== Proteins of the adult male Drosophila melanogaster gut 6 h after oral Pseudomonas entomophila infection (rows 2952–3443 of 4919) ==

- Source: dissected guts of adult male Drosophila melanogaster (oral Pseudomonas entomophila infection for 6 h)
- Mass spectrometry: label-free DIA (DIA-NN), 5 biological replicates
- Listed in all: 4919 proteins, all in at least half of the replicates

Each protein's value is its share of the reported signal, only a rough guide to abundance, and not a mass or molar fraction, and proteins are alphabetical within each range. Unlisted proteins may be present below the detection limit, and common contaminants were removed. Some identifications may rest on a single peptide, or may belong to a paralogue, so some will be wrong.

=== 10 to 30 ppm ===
- Abi, Abelson interacting protein, isoform D
- aceK, Isocitrate dehydrogenase kinase/phosphatase from Pseudomonas entomophila
- Acp53C14a, ACP53C14A
- Acp76A, Accessory gland protein Acp76A
- Acsx3, Acyl-CoA synthetase X3
- Acsx4, Acyl-CoA synthetase X4
- Agpat2, 1-acyl-sn-glycerol-3-phosphate acyltransferase
- Agps, Alkylglycerone-phosphate synthase
- Akt, RAC serine/threonine-protein kinase
- alaS, Alanine--tRNA ligase from Pseudomonas entomophila
- Alg11, GDP-Man:Man(3)GlcNAc(2)-PP-Dol alpha-1,2-mannosyltransferase
- alpha-Est10, Carboxylic ester hydrolase
- Amun, Amun, isoform A
- anon-15Db, Kinesin-like protein unc-104
- anon-EST:Posey268, RE33981p
- anon-WO0118547.264, RH14937p
- anon-WO0118547.367, 3-oxoacyl-[acyl-carrier-protein] synthase
- anon-WO0140519.48, 10 kDa heat shock protein, mitochondrial
- aPKC, Atypical protein kinase C
- Aps, Aps, isoform A
- Arc2, Activity-regulated cytoskeleton associated protein 2
- Arfip, Arfaptin
- argB, Acetylglutamate kinase from Pseudomonas entomophila
- argC, N-acetyl-gamma-glutamyl-phosphate reductase from Pseudomonas entomophila
- argH, Argininosuccinate lyase from Pseudomonas entomophila
- asrij, OCIA domain-containing protein 1
- Atg13, Autophagy-related protein 13 homolog
- aux, Auxilin, isoform A
- baf, Barrier-to-autointegration factor
- BcDNA:GH19585, GH19585p
- BcDNA:LP07417, LP07417p
- BEAF-32, Boundary element associated factor
- beta-Man, Beta-Mannosidase, isoform A
- betaggt-I, Geranylgeranyl transferase type-1 subunit beta
- Bin1, Histone deacetylase complex subunit SAP18
- bnb, Protein bangles and beads
- boca, LDLR chaperone boca
- Bruce, BIR repeat containing ubiquitin-conjugating enzyme, isoform B
- BuGZ, Bub3 interacting GLEBS and zinc finger domain protein, isoform F
- Bx42, Puff-specific protein Bx42
- c12.1, Protein CWC15 homolog
- C1GalTA, Glycoprotein-N-acetylgalactosamine 3-beta-galactosyltransferase 1
- cact, NF-kappa-B inhibitor cactus
- CAHbeta, Carbonic anhydrase
- Caper, Caper, isoform A
- Cbp20, Nuclear cap-binding protein subunit 2
- cbpA, Curved DNA-binding protein from Pseudomonas entomophila
- Ccdc6, LD23434p
- CCG31673, Glyoxylate reductase/hydroxypyruvate reductase
- Ccm3, Cerebral cavernous malformation 3
- CG-6428, Asparaginase
- CG10982, Uncharacterized protein, isoform B
- CG12167, Uncharacterized protein, isoform D
- CG12258, LD33178p
- CG12466, MIP01391p
- CG12604, Uncharacterized protein, isoform D
- CG14722, WD repeat-containing protein 55 homolog
- cg15011, LD05244p
- CG17014, LD01461p
- cg17026, Inositol-1-monophosphatase
- CG18479, protein-tyrosine-phosphatase
- CG2614, eEF1A lysine and N-terminal methyltransferase homolog
- CG2811, Putative gamma-glutamylcyclotransferase CG2811
- CG30279, GH11358p
- CG33169, Single-pass membrane and coiled-coil domain-containing protein 4 homolog
- CG3817, RRP15-like protein
- CG4953, Probable trafficking protein particle complex subunit 13 homolog
- CG5181, SOSS complex subunit B homolog
- CG5240, Peptidase S1 domain-containing protein
- CG5412, Esterase CG5412
- CG5707-RA, MIP21537p
- CG5741, Uncharacterized protein, isoform G
- CG6108, Uncharacterized protein, isoform O
- CG6153, PITH domain-containing protein CG6153
- CG7137, Ribosomal RNA-processing protein 8
- CG7218, Protein TAPT1 homolog
- CG7701, Uncharacterized protein, isoform C
- CG8154, Uncharacterized protein, isoform M
- CG9286, Protein BCCIP homolog
- CG9338, UPAR/Ly6 domain-containing protein CG9338
- CG9524, Uncharacterized protein, isoform B
- Cht4, Chitinase 4
- cN-IIIB, 7-methylguanosine phosphate-specific 5'-nucleotidase
- CNT2, Sodium/nucleoside cotransporter
- Cog2, Conserved oligomeric Golgi complex subunit 2
- Cog4, Conserved oligomeric Golgi complex subunit 4
- Cog8, Conserved oligomeric Golgi complex subunit 8
- Cont, Contactin
- Coq3, Ubiquinone biosynthesis O-methyltransferase, mitochondrial
- Cox11, Cytochrome c oxidase assembly protein COX11, mitochondrial
- COX7B, RH19679p
- CRIF, Growth arrest and DNA damage-inducible proteins-interacting protein 1
- crol, CROL ALPHA
- Csl4, Csl4
- CSN1b, COP9 signalosome complex subunit 1b
- Csp, DnaJ homolog subfamily C member 5 homolog
- CT10168, GH05102p
- CT22687, FI17111p1
- CT34370, LD29159p
- Ctps, CTP synthase
- Ctr1B, Copper transport protein
- Ctr9, Ctr9, isoform A
- cu, Nocturnin
- Cul1, Cullin homolog 1
- cv-d, Crossveinless d
- Cyp311a1, Probable cytochrome P450 311a1
- cyp33, Peptidyl-prolyl cis-trans isomerase E
- Cyp4d2, Cytochrome P450 4d2
- Cyp4d8, Cytochrome P450 4d8
- Cyp9b1, Cytochrome P450 9b1
- Cys, Cystatin-like protein
- dco, Discs overgrown protein kinase
- DCP1, Decapping protein 1, isoform A
- ddl, D-alanine--D-alanine ligase from Pseudomonas entomophila
- DEF8, Differentially expressed in FDCP 8 homolog
- Der-1, Derlin-1
- Diedel3, Diedel 3, isoform A
- DIP1, DISCO interacting protein 1, isoform D
- Dis3l2, Dis3 like 3'-5' exoribonuclease 2, isoform C
- Dmc1, Uncharacterized protein, isoform A
- DmCG9981, Phospholipid-transporting ATPase
- Dmel\CG10126, GH08978p
- Dmel\CG10226, Uncharacterized protein, isoform A
- Dmel\CG10337, Ascorbate ferrireductase (transmembrane)
- Dmel\CG10505, Uncharacterized protein
- Dmel\CG10559, CHK domain-containing protein
- Dmel\CG10910, Uncharacterized protein
- Dmel\CG1146, GH12037p
- Dmel\CG1227, non-specific serine/threonine protein kinase
- Dmel\CG12963, Uncharacterized protein, isoform G
- Dmel\CG13097, U3 small nucleolar ribonucleoprotein protein MPP10
- Dmel\CG13991, Uncharacterized protein
- Dmel\CG14210, Coiled-coil domain-containing protein 86
- Dmel\CG14777, IP10007p
- Dmel\CG14903, Aminoacyl-tRNA hydrolase
- Dmel\CG1513, Oxysterol-binding protein
- Dmel\CG15255, Metalloendopeptidase
- Dmel\CG15611, Uncharacterized protein, isoform A
- Dmel\CG15653, FI16623p1
- Dmel\CG1578, Diphthine--ammonia ligase
- Dmel\CG1622, Pre-mRNA-splicing factor 38
- Dmel\CG1677, FI03239p
- Dmel\CG16787, FI07217p
- Dmel\CG16898, FI06026p
- Dmel\CG16995, FI16842p1
- Dmel\CG17272, Myosin-2 essential light chain
- Dmel\CG17472, GEO08953p1
- Dmel\CG17508, RE41154p1
- Dmel\CG17715, LP09246p
- Dmel\CG17841, BcDNA.GH12326
- Dmel\CG18178, GH03795p
- Dmel\CG18179, RE53819p
- Dmel\CG18259, FI13061p
- Dmel\CG18304, Uncharacterized protein, isoform D
- Dmel\CG18324, Uncharacterized protein, isoform B
- Dmel\CG18748, Uncharacterized protein, isoform C
- Dmel\CG2540, Gamma-glutamylcyclotransferase
- Dmel\CG3008, Serine/threonine-protein kinase RIO3
- Dmel\CG3061, RH07106p
- Dmel\CG31370, IP10876p
- Dmel\CG32069, Immediate early response 3-interacting protein 1
- Dmel\CG33181, Uncharacterized protein, isoform C
- Dmel\CG3500, Protein TEX261
- Dmel\CG3719, EG:132E8.3 protein
- Dmel\CG3847, LD24968p
- Dmel\CG42394, HDC12925
- Dmel\CG42672, Ankyrin repeat-rich membrane spanning, isoform P
- Dmel\CG43064, Uncharacterized protein, isoform A
- Dmel\CG43394, Uncharacterized protein, isoform B
- Dmel\CG4408, Zinc carboxypeptidase A 1
- Dmel\CG4592, Enoyl-CoA delta isomerase 1, mitochondrial
- Dmel\CG4860, Short-chain specific acyl-CoA dehydrogenase, mitochondrial
- Dmel\CG5089, GH06435p
- Dmel\CG5114, Uncharacterized protein, isoform B
- Dmel\CG5290, FI02004p
- Dmel\CG5608, Protein VAC14 homolog
- Dmel\CG5805, GH22160p
- Dmel\CG6283, RE56633p
- Dmel\CG6321, LD15494p
- Dmel\CG6686, LD23187p
- Dmel\CG7408, Uncharacterized protein, isoform B
- Dmel\CG7458, FI24011p1
- Dmel\CG7536, LD30826p
- Dmel\CG7565, FI19480p1
- Dmel\CG7600, Protein FAM91A1
- Dmel\CG8064, GH01043p
- Dmel\CG8067, Arginine-hydroxylase NDUFAF5, mitochondrial
- Dmel\CG8249, FI02132p
- Dmel\CG8460, Chitinase domain-containing protein 1
- Dmel\CG8578, LD07988p
- Dmel\CG8607, Uncharacterized protein
- Dmel\CG8646, RE14504p
- Dmel\CG8925, Uncharacterized protein, isoform A
- Dmel\CG9175, FI09914p
- Dmel\CG9257, Malectin domain-containing protein
- Dmel\CG9536, LD47671p
- Dmel\CG9555, Uncharacterized protein, isoform A
- Dmel\CG9581, GH19483p
- Dmel\CG9586, Coiled-coil domain-containing protein 43
- Dmel\CG9684, Veneno
- Dmel\CG9706, Uncharacterized protein, isoform C
- DmP29, LD24657p
- Dm_2L:23546, Uncharacterized protein, isoform E
- dnaJ, Chaperone protein DnaJ from Pseudomonas entomophila
- DnaJ-H, DnaJ homolog, isoform C
- dor, Vacuolar protein sorting-associated protein 18 homolog
- Dph2, 2-(3-amino-3-carboxypropyl)histidine synthase subunit 2
- dsh, Segment polarity protein dishevelled
- Dsor1, Dual specificity mitogen-activated protein kinase kinase dSOR1
- EG:140G11.5, Thioredoxin domain-containing protein 17
- EG:171D11.2, LD18126p
- EG:34F3.5, EG:34F3.5 protein
- EG:8D8.3, EG:8D8.3 protein
- Elmod, LD01482p
- EloB, Elongin B
- EMC4, ER membrane protein complex subunit 4
- EMC8-9, ER membrane protein complex subunit 8/9 homolog
- EndoG, Endonuclease
- Epg5, Ectopic P granules protein 5 homolog
- fa2h, Fatty acid 2-hydroxylase
- fbp, Fructose-1,6-bisphosphatase class 1 from Pseudomonas entomophila
- Fibp, Fibp, isoform K
- Fkbp14, Peptidylprolyl isomerase
- Flad1, FAD synthase
- flfl, Serine/threonine-protein phosphatase 4 regulatory subunit 3
- fliI, Protein flightless-1
- Fmo-1, Flavin-containing monooxygenase
- fon, Fondue, isoform B
- Fpgs, Folylpolyglutamate synthase
- fws, Conserved oligomeric Golgi complex subunit 5
- galla-1, MIP18 family protein galla-1
- garz, Gartenzwerg, isoform B
- Gba1a, Glucosylceramidase
- gfzf, GST-containing FLYWCH zinc-finger protein
- Ggt-1, Gamma-glutamyl transpeptidase, isoform A
- GILT2, GILT-like protein 2
- GluRS-m, Probable glutamate--tRNA ligase, mitochondrial
- Glyctk, Glycerate kinase
- glyS, Glycine--tRNA ligase beta subunit from Pseudomonas entomophila
- GlyT, Transporter
- Gmap, Golgi microtubule-associated protein, isoform D
- GMF, Glia maturation factor
- Gpdh3, Glycerol-3-phosphate dehydrogenase
- GPHR, Golgi pH regulator
- gpmI, 2,3-bisphosphoglycerate-independent phosphoglycerate mutase from Pseudomonas entomophila
- Grx3, LD40224p
- gry, Trafficking protein particle complex subunit 11
- GstO1, Glutathione S transferase O1
- GstT3, Glutathione S transferase T3, isoform B
- gw, Protein Gawky
- Hat1, Histone acetyltransferase type B catalytic subunit
- HBS1, Protein HBS1
- heix, UbiA prenyltransferase domain-containing protein 1 homolog
- Hexo1, Beta-N-acetylhexosaminidase
- hfq, RNA-binding protein Hfq from Pseudomonas entomophila
- HINT1, Histidine triad nucleotide binding protein 1, isoform A
- Hip14, Palmitoyltransferase Hip14
- Hml, Hemolectin, isoform A
- hrm, Hermes, isoform A
- HSP20, NudC domain-containing protein 1
- Hsp26, Heat shock protein 26
- htpX, Protease HtpX from Pseudomonas entomophila
- hyx, Hyrax
- Idgf3, Chitinase-like protein Idgf3
- ihfA, Integration host factor subunit alpha from Pseudomonas entomophila
- ileS, Isoleucine--tRNA ligase from Pseudomonas entomophila
- Ipp, Inositol polyphosphate 1-phosphatase
- Itgbn, Integrin beta-nu
- Itpr, Inositol 1,4,5-trisphosphate receptor
- Jon65Ai, Jonah 65Aii
- Jon99Ci, Serine protease 3
- KdelR, ER lumen protein-retaining receptor
- kumpel, Kin of rumpel, isoform D
- l(1)10Bb, Protein BUD31 homolog
- l(1)G0020, RNA cytidine acetyltransferase
- l(2)k09848, LD47540p
- l(2)SH0542, IP20706p
- l(3)07882, Nucleolar protein 14 homolog
- LD30049, LD30049p
- ldbr, Lariat debranching enzyme
- lectin-46Cb, AT03573p
- lepA, Elongation factor 4 from Pseudomonas entomophila
- LManIV, Alpha-mannosidase
- lola, Longitudinals lacking protein, isoforms F/I/K/T
- LP06294.5prime, LP17136p
- lpxC, UDP-3-O-acyl-N-acetylglucosamine deacetylase from Pseudomonas entomophila
- M1BP, LD30467p
- M7BP, Myosin-7a binding protein, isoform M
- mahj, Protein mahjong
- Mal-A5, Alpha-glucosidase
- mat1, ATP synthase subunit C lysine N-methyltransferase
- Mbs, Myosin binding subunit, isoform O
- MESK2, GH09802p
- metG, Methionine--tRNA ligase from Pseudomonas entomophila
- Mical, [F-actin]-monooxygenase Mical
- mIF3, Mitochondrial translation initiation factor 3, isoform C
- minE, Cell division topological specificity factor from Pseudomonas entomophila
- Mipp2, Multiple inositol polyphosphate phosphatase 1
- Mlc-c, Myosin-2 essential light chain
- Mlf, Myeloid leukemia factor
- Moca-cyp, Moca-cyp, isoform A
- Mocs1, Molybdenum cofactor biosynthesis protein 1
- Mrp4, Multidrug resistance protein 4
- mRpL18, Large ribosomal subunit protein uL18m
- mRpL21, Mitochondrial ribosomal protein L21, isoform A
- mRpL33, Large ribosomal subunit protein bL33m
- mRpL34, Large ribosomal subunit protein bL34m
- mRpL35, Large ribosomal subunit protein bL35m
- mRpL42, Mitochondrial ribosomal protein L42, isoform A
- mRpL9, Large ribosomal subunit protein bL9m
- mRpS16, Small ribosomal subunit protein bS16m
- mRpS28, FI07234p
- msrA, Peptide methionine sulfoxide reductase MsrA from Pseudomonas entomophila
- mt:ATPase8, ATP synthase protein 8
- mt:CoIII, Cytochrome c oxidase subunit 3
- MTPAP, Poly(A) RNA polymerase, mitochondrial
- Mtr4, RNA helicase
- Muc68D, GH09355p
- murG, UDP-N-acetylglucosamine--N-acetylmuramyl-(pentapeptide) pyrophosphoryl-undecaprenol N-acetylglucosamine transferase from Pseudomonas entomophila
- Naa40, N-alpha-acetyltransferase 40
- Naglu, Alpha-N-acetylglucosaminidase
- Ncc69, Sodium chloride cotransporter 69, isoform E
- Nct, Nicastrin
- ND-13A, NADH dehydrogenase [ubiquinone] iron-sulfur protein 6, mitochondrial
- ND-15, NADH dehydrogenase [ubiquinone] iron-sulfur protein 5
- ND-AGGG, GEO11417p1
- neat, LD38576p
- Nha2, Na[+]/H[+] hydrogen antiporter 2, isoform B
- Nipped-B, Nipped-B protein
- NLaz, Neural lazarillo, isoform B
- Nmdmc, Bifunctional methylenetetrahydrofolate dehydrogenase/cyclohydrolase, mitochondrial
- noi, Splicing factor 3A subunit 3
- norpA, 1-phosphatidylinositol 4,5-bisphosphate phosphodiesterase
- Npc1b, NPC intracellular cholesterol transporter 1 homolog 1b
- nSMase, Putative neutral sphingomyelinase
- Nup44A, Nucleoporin seh1
- Nup50, Nuclear pore complex protein Nup50
- Nup93-2, Nuclear pore protein
- Oatp58Db, Solute carrier organic anion transporter family member
- Oatp58Dc, Solute carrier organic anion transporter family member
- Obp99b, General odorant-binding protein 99b
- Ocrl, Phosphoinositide 5-phosphatase
- ogre, Innexin inx1
- opgH, Glucans biosynthesis glucosyltransferase H from Pseudomonas entomophila
- opm, Opossum, isoform A
- Orct, Organic cation transporter protein
- ORE-8, GH20226p
- orion, LD24308p
- orn, Oligoribonuclease from Pseudomonas entomophila
- osa, Trithorax group protein osa
- Paip1, SD01637p
- PAN3, PAN2-PAN3 deadenylation complex subunit PAN3
- Patronin, Patronin
- Pcyt1, Choline-phosphate cytidylyltransferase
- Pdpr, FI22513p1
- pdxB, Erythronate-4-phosphate dehydrogenase from Pseudomonas entomophila
- Pepck1, Phosphoenolpyruvate carboxykinase [GTP]
- Pepck2, Phosphoenolpyruvate carboxykinase (GTP)
- Pex11c, Peroxin 11c, isoform B
- Pex5, Peroxisomal targeting signal 1 receptor
- Pex6, Peroxin 6, isoform D
- Pgant5, Polypeptide N-acetylgalactosaminyltransferase 5
- PGAP1, GPI inositol-deacylase
- PGRP-LB, Peptidoglycan-recognition protein LB
- Phyhd1, Uncharacterized protein
- PIG-B, GPI mannosyltransferase 3
- PIG-K, Putative GPI-anchor transamidase
- PIG-Wb, Phosphatidylinositol-glycan biosynthesis class W protein
- Pka-C2, cAMP-dependent protein kinase catalytic subunit 2
- Pkc98E, Protein kinase C
- Pld, Phospholipase
- PNPase, Polyribonucleotide nucleotidyltransferase
- Polr1B, DNA-directed RNA polymerase I subunit RPA2
- Polr1E, LD14127p
- Polr2K, DNA-directed RNA polymerases I, II, and III subunit RPABC4
- Porin2, GH26960p
- ppc, Phosphoenolpyruvate carboxylase from Pseudomonas entomophila
- Ppt1, Palmitoyl-protein thioesterase 1
- proA, Gamma-glutamyl phosphate reductase from Pseudomonas entomophila
- proB, Glutamate 5-kinase from Pseudomonas entomophila
- Prp31, U4/U6 small nuclear ribonucleoprotein Prp31
- PSEEN3024, UPF0145 protein PSEEN3024 from Pseudomonas entomophila
- Ptp52F, Protein-tyrosine-phosphatase
- pyrD, Dihydroorotate dehydrogenase (quinone) from Pseudomonas entomophila
- Q9VA71, FI19924p1
- Q9VU21, Uncharacterized protein
- Q9VXA9, RE04047p
- qkr58E-1, GH05812p
- qtc, Protein quick-to-court
- r2d2, LD06392p
- Rab14, Ras-related protein Rab-14
- Rab39, FI07418p
- Rab4, Small monomeric GTPase
- Ranbp21, LD26789p
- rb, AP-3 complex subunit beta
- Rbsn-5, LD29542p
- Rep, Rab proteins geranylgeranyltransferase component A
- RfC3, Replication factor C subunit 3
- RfC4, Replication factor C subunit 2
- RhoGAPp190, Rho GTPase-activating protein 190
- RhoGEF2, Rho guanine nucleotide exchange factor 2, isoform D
- RNaseZ, Ribonuclease Z, mitochondrial
- RpI1, DNA-directed RNA polymerase I subunit RPA1
- RpL7-like, IP16805p
- RpS15Ab, Small ribosomal subunit protein uS8B
- Rrp40, Exosome complex component RRP40
- rudhira, Breast carcinoma-amplified sequence 3 homolog
- S-Lap5, Cytosol aminopeptidase
- scramb1, Phospholipid scramblase
- Sec3, Exocyst complex component 1
- Sec8, Exocyst complex component 4
- secB, Protein-export protein SecB from Pseudomonas entomophila
- Sep15, CG7484 protein
- Septin1, Septin-1
- Septin2, Septin-2
- serC, Phosphoserine aminotransferase from Pseudomonas entomophila
- Sf3a2, Splicing factor 3A subunit 2
- Sfp33A3, GEO13384p1
- shep, Protein alan shepard
- Sin3A, Sin3A, isoform G
- sl, 1-phosphatidylinositol 4,5-bisphosphate phosphodiesterase gamma
- sm, Smooth, isoform T
- Smr, Smrter, isoform G
- snama, Something that sticks like glue, isoform A
- Sodh-2, Sorbitol dehydrogenase
- Sou, GH10162p
- sowah, Sosondowah, isoform G
- Spn, Spinophilin, isoform J
- SPoCk, Secretory pathway calcium atpase, isoform G
- Src64B, Tyrosine-protein kinase Src64B
- Stam, Jak pathway signal transduction adaptor molecule
- stmA, Protein EFR3 homolog cmp44E
- su(f), Protein suppressor of forked
- Surf1, SURF1-like protein
- Surf6, Surfeit locus protein 6 homolog
- Suv3, ATP-dependent RNA helicase SUV3 homolog, mitochondrial
- sxc, Protein O-GlcNAc transferase
- Syx18, Syntaxin-18
- Taf4, Transcription initiation factor TFIID subunit 4
- Takl2, Mitogen-activated protein kinase kinase kinase
- Tango11, Transport and Golgi organization protein 11
- Tap42, LD07294p
- Targ2, GH17661p
- TBC1D23, TBC1 domain family member 23
- Tbc1d8-9, GH16847p
- TBCB, Tubulin-binding cofactor B
- Tep2, CD109 antigen
- Tgt, Queuine tRNA-ribosyltransferase catalytic subunit
- Tim22, Mitochondrial import inner membrane translocase subunit Tim22
- Timmdc1, Complex I assembly factor TIMMDC1, mitochondrial
- Tmem186, Transmembrane protein 186
- Tmem43, Transmembrane protein 43 homolog
- Tnpo, Transportin-1
- TotA, Protein Turandot A
- Tret1, Trehalose transporter 1
- trio, Trio, isoform A
- Tsp42Ec, Tetraspanin
- tyf, Twenty-four, isoform B
- TyrRS-m, Tyrosine--tRNA ligase, mitochondrial
- U2af38, Splicing factor U2af 38 kDa subunit
- U2af50, Splicing factor U2AF 50 kDa subunit
- U3-55K, LD17611p
- Uaf1, WD repeat-containing protein 48 homolog
- Ubc7, Ubiquitin-conjugating enzyme E2 G2
- UbcE2M, Nedd8-conjugating enzyme UbcE2M
- Ube4B, Ubiquitin conjugation factor E4 B
- Ubqn, Ubiquilin-like protein
- Ugt301D1, UDP-glucuronosyltransferase
- Ugt37A1, UDP-glycosyltransferase family 37 member A1
- Ugt37C2, UDP-glycosyltransferase family 37 member C2, isoform A
- Ugt49B1, UDP-glucuronosyltransferase
- uif, Uninflatable, isoform C
- Unc50, Protein unc-50 homolog
- Unr, RNA-binding protein Unr
- Upf2, RE04053p
- Uros1, Uroporphyrinogen-III synthase
- Usp30, Ubiquitin carboxyl-terminal hydrolase 30 homolog
- Usp39, Ubiquitin carboxyl-terminal hydrolase 39
- Vamp7, Vesicle-associated membrane protein 7
- Vav, Protein vav
- vlc, LD44824p
- vnd, Homeobox protein vnd
- Vps16A, Vacuolar protein sorting-associated protein 16 homolog
- Vps39, Vacuolar protein sorting-associated protein 39 homolog
- Vti1b, FI17308p1
- waw, Translation factor waclaw, mitochondrial
- wmd, Serine-threonine kinase receptor-associated protein
- Wnk, Serine/threonine-protein kinase Wnk
- x16, Serine/arginine-rich splicing factor x16
- Yod1, Ubiquitin thioesterase Otu1
- yrt, Moesin/ezrin/radixin homolog 1
- ytr, U4/U6.U5 small nuclear ribonucleoprotein 27 kDa protein